Homo sapiens PPP4R3A Serine/threonine-protein phosphatase 4 regulatory subunit 3A (entries 1 to 216 of 648)

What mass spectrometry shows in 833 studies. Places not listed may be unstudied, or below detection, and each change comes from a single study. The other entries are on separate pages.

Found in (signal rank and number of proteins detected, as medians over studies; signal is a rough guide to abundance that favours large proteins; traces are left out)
* articular chondrocytes — rank 560 of 7200 (1 study)
* D283 Med cells — rank 860 of 9600 (1 study)
* embryoid bodies — rank 810 of 7200 (1 study)
* Merkel cell carcinoma xenograft tumor (Homo sapiens with Mus musculus) — rank 1000 of 11000 (1 study)
* TEX cells — rank 840 of 6800 (1 study)
* A549-hACE2 cells (Homo sapiens with Severe acute respiratory syndrome coronavirus 2) — rank 840 of 6700 (1 study)
* A549-hACE2 cells — rank 850 of 6700 (1 study)
* GP2d cells — rank 820 of 6200 (1 study)
* mammary epithelial and breast cancer cell lines — rank 700 of 4300 (1 study)
* A549 cells (Homo sapiens with Simian adenovirus Y25 with Severe acute respiratory syndrome coronavirus 2) — rank 900 of 6400 (1 study)
* OCI-Ly1 cells — rank 1000 of 7900 (1 study)
* NALM-6 cells — rank 1100 of 8100 (1 study)
* cholangiocytes — rank 1100 of 7500 (1 study)
* BT-20 cells — rank 1100 of 8100 (1 study)
* lymphoma cell lines — rank 1200 of 9100 (1 study)
* KBM-7 cells — rank 1100 of 7500 (1 study)
* KM12L4a cells — rank 950 of 5600 (1 study)
* NCI-H1568 cells — rank 1100 of 7200 (1 study)
* testis — rank 970 of 5700 (1 study)
* iPSC-derived neuronal cells — rank 1100 of 7600 (1 study)
* iPSC-derived retinal pigment epithelium — rank 1100 of 7600 (1 study)
* MEL202 R625G-DEG cells — rank 1200 of 7900 (1 study)
* MDA-MB-231-LM2 cells — rank 1100 of 5600 (1 study)
* WaGa cells (Homo sapiens with Merkel cell polyomavirus) — rank 930 of 4200 (1 study)
* LM2 cells — rank 1200 of 7400 (1 study)
* LGG275 astrocytoma cells — rank 1100 of 5300 (1 study)
* brain organoids (Homo sapiens with Oropouche virus) — rank 1100 of 5200 (1 study)
* mature monocyte-derived dendritic cells (Homo sapiens with human herpesvirus 1) — rank 940 of 3800 (1 study)
* BT-474 cells — rank 1200 of 5800 (4 studies, 900 to 1900)
* PeTa cells — rank 960 of 3700 (1 study)
* KM12 cells — rank 1200 of 5500 (2 studies, 1100 to 1300)
* trophectoderm-like cells — rank 1500 of 8600 (1 study)
* SNU-C5 cells (Homo sapiens with Escherichia coli) — rank 1600 of 9100 (1 study)
* SNU-C5 cells — rank 1500 of 8000 (1 study)
* A549 cells (Homo sapiens with Human adenovirus C serotype 5) — rank 1300 of 5600 (1 study)
* HLE-B3 cells — rank 1200 of 4600 (1 study)
* SU.86.86 cells — rank 1500 of 7900 (1 study)
* skin-derived mast cells — rank 1100 of 4100 (1 study)
* HPAC cells — rank 1400 of 6100 (1 study)
* fibroblasts (Homo sapiens with Human betaherpesvirus 5) — rank 1500 of 6900 (1 study)
* bone marrow plasma cells — rank 1400 of 5900 (1 study)
* MDA-MB-435 cells — rank 820 of 2000 (1 study)
* Ewing sarcoma xenograft tumors (Homo sapiens with Mus musculus) — rank 1400 of 5600 (1 study)
* Ewing sarcoma cells — rank 1600 of 7300 (1 study)
* COR-L24 cells — rank 1700 of 8500 (1 study)
* Flp-In T-REx 293 cells — rank 1700 of 8300 (1 study)
* NCI-H660 cells — rank 1800 of 9500 (1 study)
* NB1 cells — rank 1700 of 8300 (2 studies)
* cultured breast cell line — rank 1600 of 6900 (1 study)
* T2 cells — rank 1300 of 4700 (1 study)
* stem cell-derived cerebral organoids — rank 1400 of 5600 (1 study)
* LP-1 cells — rank 1700 of 8100 (1 study)
* SW1990 cells — rank 1600 of 7000 (1 study)
* HaCaT cells (Homo sapiens with Human alphaherpesvirus 1) — rank 1500 of 5800 (1 study)
* MOLT-4 cells — rank 1500 of 5600 (2 studies, 1300 to 1600)
* MFM223 and MDA-MB-231 cells — rank 1700 of 6900 (1 study)
* GSC456 glioblastoma stem cells — rank 1700 of 7000 (1 study)
* MCF7 and T47D cells — rank 1700 of 7400 (1 study)
* pleura — rank 1500 of 5500 (1 study)
* KG-1a cells — rank 1600 of 6000 (1 study)
* BT-549 cells — rank 1700 of 7000 (3 studies, 1500 to 1900)
* TIG-3 cells — rank 1700 of 6700 (1 study)
* SEM cells — rank 1900 of 8100 (1 study)
* KYSE-270 cells — rank 1900 of 8300 (1 study)
* VCaP cells — rank 1600 of 6300 (2 studies, 1500 to 1800)
* tumor — rank 1600 of 6200 (1 study)
* A549-ACE2 cells — rank 1600 of 5700 (3 studies, 1500 to 3700)
* imBMEP-A cells — rank 1200 of 3500 (1 study)
* NT2-D1 cells — rank 1400 of 4800 (1 study)
* neural stem cells — rank 1900 of 8400 (2 studies, 1700 to 2200)
* K029A cells — rank 1700 of 6600 (1 study)
* cancer cell lines — rank 1800 of 6900 (2 studies, 1300 to 2200)
* iPSC-derived cardiac cells — rank 1800 of 6800 (1 study)
* A549 cells (Homo sapiens with Influenza A virus) — rank 1800 of 7100 (4 studies, 1300 to 1900)
* osteosarcoma cells — rank 1800 of 7100 (1 study)
* JeKo-1 cells — rank 1600 of 5500 (1 study)
* iPSC-derived neural cells — rank 2000 of 8300 (1 study)
* HL-60 cells — rank 1700 of 5700 (3 studies, 910 to 2400)
* T-ALL cells — rank 1900 of 7500 (1 study)
* hematopoietic stem cells — rank 1300 of 3500 (1 study)
* A673 cells — rank 1700 of 5900 (2 studies, 1100 to 2400)
* A549-ACE2 cells (Homo sapiens with Severe acute respiratory syndrome coronavirus 2) — rank 1600 of 5200 (3 studies, 1400 to 2000)
* WM239A cells — rank 1900 of 7200 (1 study)
* A549 cells (Homo sapiens with Influenza B virus) — rank 1700 of 5300 (1 study)
* UM-UC-3 cells — rank 1500 of 4100 (2 studies, 1200 to 1700)
* RPTEC/TERT1 cells — rank 1400 of 4000 (1 study)
* ovarian clear cell carcinoma cells — rank 1800 of 6100 (1 study)
* OECM-1 cells — rank 1900 of 6700 (1 study)
* foreskin fibroblasts — rank 2000 of 7200 (1 study)
* SiHa cells (Homo sapiens with Human papillomavirus type 16) — rank 1500 of 3900 (1 study)
* RKO cells — rank 1800 of 6100 (6 studies, 1500 to 2900)
* embryonic stem cells — rank 2000 of 7200 (5 studies, 1200 to 2400)
* CD34+ hematopoietic stem/progenitor cells — rank 2000 of 7000 (1 study)
* MelJuSo cells — rank 1900 of 6700 (1 study)
* MAST109 cells — rank 2200 of 8700 (1 study)
* HAP1 cells — rank 2000 of 7100 (10 studies, middle half 1600 to 2200)
* TT cells — rank 2100 of 8100 (1 study)
* RT-112 cells — rank 1200 of 2600 (1 study)
* Flp-In 293 cells — rank 2100 of 7700 (1 study)
* MKL-1 cells (Homo sapiens with Merkel cell polyomavirus) — rank 1500 of 3900 (1 study)
* induced pluripotent stem cells — rank 2100 of 7300 (17 studies, middle half 1700 to 2500)
* low-grade serous ovarian cancer cells — rank 1400 of 3400 (1 study)
* Ishikawa cells — rank 1800 of 5400 (2 studies, 1300 to 2200)
* OPM-2 cells — rank 2200 of 8100 (1 study)
* iPS cells — rank 1500 of 3800 (4 studies, 1400 to 2000)
* hESC-derived organoids — rank 2000 of 7200 (1 study)
* SaOS-2 cells — rank 2000 of 7000 (1 study)
* N/TERT-1 keratinocytes — rank 2000 of 6900 (1 study)
* glioblastoma cells — rank 2100 of 7200 (3 studies, 2100 to 3700)
* KM12SM cells — rank 2000 of 6700 (1 study)
* peripheral blood mononuclear cells — rank 1900 of 6100 (4 studies, 1700 to 3200)
* monocyte-derived mature dendritic cells (Homo sapiens with Human alphaherpesvirus 1) — rank 1500 of 3900 (1 study)
* MUTZ-3 cells — rank 1600 of 4200 (1 study)
* peripheral blood leukemia cells — rank 1800 of 5600 (3 studies, 1800 to 2000)
* H441 cells — rank 2100 of 7600 (3 studies, 1400 to 2700)
* MM6 cells — rank 1900 of 5900 (1 study)
* gastric cancer cell lines — rank 2100 of 7500 (1 study)
* giant cell tumor of bone cells — rank 2100 of 7000 (1 study)
* intestinal epithelial cell monolayers — rank 1800 of 5500 (1 study)
* SK-BR-3 cells — rank 1900 of 5600 (3 studies, 760 to 2100)
* AsPC-1 cells — rank 2000 of 6700 (1 study)
* cultured cancer cells — rank 2300 of 8300 (1 study)
* retinal pigment epithelium — rank 2100 of 7100 (1 study)
* LS180 cells — rank 2600 of 11000 (1 study)
* MCF-7 cells — rank 1800 of 4800 (26 studies, middle half 1400 to 2000)
* memory T cells — rank 1900 of 5500 (1 study)
* tumor pericytes — rank 1900 of 5600 (1 study)
* H9 embryonic stem cells — rank 1700 of 4600 (1 study)
* SH-SY5Y cells — rank 2200 of 7500 (13 studies, middle half 1900 to 2900)
* neural progenitor cells — rank 2100 of 6500 (4 studies, 900 to 2800)
* Panc 10.05 cells — rank 1900 of 5500 (1 study)
* iPSC-derived midbrain progenitor cells — rank 2100 of 6700 (1 study)
* A549 cells — rank 2100 of 6500 (23 studies, middle half 1600 to 2500)
* HEK293T cells — rank 1900 of 5500 (41 studies, middle half 1400 to 2300)
* frontal lobe — rank 1400 of 3000 (1 study)
* ventricular zone — rank 1300 of 2600 (1 study)
* prostate cancer cells — rank 2400 of 8400 (2 studies, 2300 to 2400)
* SK-N-BE(2) cells (Homo sapiens with Human alphaherpesvirus 3) — rank 1900 of 5600 (1 study)
* NB4 cells — rank 2000 of 6000 (1 study)
* Jurkat cells — rank 2100 of 6500 (15 studies, middle half 1800 to 2600)
* NT2 cells — rank 2000 of 6100 (2 studies, 1500 to 2600)
* pluripotent stem cells — rank 2000 of 5600 (1 study)
* EA.hy926 cells — rank 2300 of 7900 (2 studies, 2200 to 2400)
* iPSC-derived microglia — rank 2100 of 6500 (3 studies, 1700 to 2800)
* SW480 and SW620 cells — rank 1600 of 3700 (1 study)
* THP-1 macrophages (Homo sapiens with Vaccinia virus) — rank 2200 of 7200 (1 study)
* MV4-11 cells — rank 2100 of 6300 (6 studies, 1100 to 2700)
* mature monocyte-derived dendritic cells — rank 1600 of 3800 (1 study)
* naive T cells — rank 1900 of 5400 (1 study)
* peripheral blood AML blasts — rank 2000 of 5500 (1 study)
* A2780 cells — rank 2300 of 7300 (3 studies, 2100 to 2700)
* Mast97 cells — rank 2500 of 8700 (1 study)
* SW480 cells — rank 2200 of 6900 (7 studies, 1100 to 2400)
* kidney tubular epithelial cells — rank 2500 of 9200 (1 study)
* iPSC-derived astrocytes (Homo sapiens with JC polyomavirus) — rank 2300 of 7600 (1 study)
* HaCaT cells — rank 2400 of 8400 (3 studies, 1500 to 2900)
* cerebral organoids — rank 2100 of 6500 (6 studies, 1600 to 3400)
* SET-2 cells — rank 2000 of 5900 (1 study)
* LOUCY cells — rank 1600 of 3600 (1 study)
* DU145 cells — rank 2100 of 6200 (2 studies, 1900 to 2300)
* naive pluripotent stem cells — rank 1800 of 4300 (1 study)
* CaOV3 cells — rank 1900 of 5000 (1 study)
* MIA PaCa-2 cells — rank 2100 of 6100 (9 studies, middle half 1300 to 2500)
* LM3 cells — rank 2000 of 5300 (1 study)
* thymus — rank 1500 of 3100 (1 study)
* KG-1 cells — rank 2100 of 6000 (1 study)
* UT-7 cells — rank 2100 of 5900 (1 study)
* fibroblasts (Homo sapiens with human cytomegalovirus) — rank 2200 of 6600 (1 study)
* H1299 cells — rank 2300 of 7300 (3 studies, 1600 to 4000)
* HBLAK cells — rank 1400 of 2400 (1 study)
* KM12C cells — rank 2300 of 6800 (1 study)
* fibroblasts — rank 2400 of 7300 (3 studies, 2300 to 2600)
* MDA-MB-231 cells — rank 1900 of 4900 (29 studies, middle half 1700 to 2600)
* SW620 cells — rank 2300 of 6700 (4 studies, 1800 to 2700)
* HCT-15 cells — rank 2000 of 5400 (1 study)
* THP-1 cells — rank 2100 of 5900 (13 studies, middle half 1700 to 2300)
* HT-1080 cells — rank 2300 of 6600 (4 studies, 1700 to 3100)
* HPB-ALL cells — rank 1600 of 3200 (1 study)
* SIG-M5 cells — rank 2100 of 5800 (1 study)
* Mono-Mac-6 cells — rank 2200 of 6000 (1 study)
* LUHMES cells — rank 1900 of 4700 (2 studies, 1200 to 2600)
* MDA-MB-468 cells — rank 2300 of 6700 (3 studies, 1300 to 2800)
* SUP-T1 cells — rank 1600 of 3100 (1 study)
* CD4+CCR6+ T cells — rank 2000 of 5000 (1 study)
* dermal microvascular endothelial cells — rank 2300 of 6700 (2 studies, 1700 to 2900)
* HPAF-II cells — rank 2000 of 4900 (1 study)
* AML blasts — rank 2000 of 5000 (1 study)
* QH cells — rank 1700 of 3500 (1 study)
* HEL92.1.7 cells — rank 2200 of 5800 (1 study)
* JJN-3 cells — rank 2600 of 8400 (1 study)
* CD34+ bone marrow cells — rank 1800 of 4100 (1 study)
* trophoblast stem cells — rank 2100 of 5200 (2 studies, 1600 to 2600)
* MOLM-13 cells — rank 2200 of 5800 (3 studies, 1500 to 2300)
* SKOV3-IP1 cells — rank 2300 of 6300 (1 study)
* NCI-H929 cells — rank 2600 of 8500 (1 study)
* KCNR cells — rank 2700 of 8700 (1 study)
* granulosa cells — rank 2100 of 5200 (2 studies, 1800 to 2300)
* neuroblastoma cells — rank 1800 of 3800 (1 study)
* SW1463 cells — rank 2700 of 8600 (1 study)
* HEK293 Flp-In cells — rank 2600 of 8400 (1 study)
* HCT116 cells — rank 2200 of 5700 (27 studies, middle half 1800 to 2400)
* MNT-1 cells — rank 2200 of 5800 (2 studies, 1700 to 2700)
* nasal mucosa — rank 1800 of 4000 (1 study)
* H1944 cells — rank 1500 of 2700 (1 study)
* RS4;11 cells — rank 2200 of 5800 (1 study)
* soleus muscle — rank 2200 of 5800 (1 study)
* RC-K8 cells — rank 2500 of 7800 (1 study)
* OVCAR-3 cells — rank 2700 of 8700 (2 studies, 2300 to 3100)
* mammary xenograft tumor (Homo sapiens with Mus musculus) — rank 2600 of 8100 (1 study)
* limbal epithelial stem cells — rank 1800 of 4100 (1 study)
* induced neurons — rank 2500 of 7600 (3 studies, 1000 to 2800)
* EOL-1 cells — rank 2200 of 5900 (1 study)
* T47D cells — rank 2000 of 4800 (7 studies, 1100 to 2600)
* HFFF-TERT fibroblasts — rank 2400 of 6900 (2 studies, 2100 to 2700)
* Ramos cells — rank 2400 of 6600 (3 studies, 1800 to 2700)
* HEK293 cells — rank 2300 of 6000 (38 studies, middle half 1600 to 2700)